Title: Staphylococcus aureus proteins captured by an alkyne pyridoxal cofactor-trap probe (P2, 50 µM) versus DMSO

Pyridoxal kinases make pyridoxal 5'-phosphate from pyridoxal. In some of them a lid cysteine traps the substrate aldehyde as a hemithioacetal. The probe mimics pyridoxal but carries an electrophile in place of the aldehyde, so it can bind such cysteines irreversibly, and an alkyne handle for enrichment. Live S. aureus USA300 cells in PBS were treated with probe or DMSO; lysates were clicked to biotin-azide and enriched on avidin.

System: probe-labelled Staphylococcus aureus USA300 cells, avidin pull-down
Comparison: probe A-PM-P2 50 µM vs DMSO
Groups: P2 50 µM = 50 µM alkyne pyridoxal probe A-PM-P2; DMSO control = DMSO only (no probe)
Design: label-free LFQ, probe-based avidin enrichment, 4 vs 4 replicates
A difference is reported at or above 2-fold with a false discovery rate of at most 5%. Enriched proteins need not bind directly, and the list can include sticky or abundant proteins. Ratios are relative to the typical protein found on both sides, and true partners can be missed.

Of 721 proteins compared, 6 were enriched.

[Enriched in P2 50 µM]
Gene name,Description,Fold change,Replicates agreeing
SAUSA300_2631,Putative N-acetyltransferase,99x,4/4
trxA,Thioredoxin,11x,4/4
SAUSA300_1890,Staphopain A,6.5x,4/4
SAUSA300_1909,Thioredoxin family protein,5x,4/4
SAUSA300_2460,Acetyltransferase family protein,4.5x,4/4
thiD,pyridoxal kinase,2.5x,4/4

Besides a putative N-acetyltransferase, the enriched proteins include thioredoxins and the cysteine protease staphopain A, which fits capture of reactive cysteines. The pyridoxal kinase ThiD is also among the enriched proteins, though less strongly.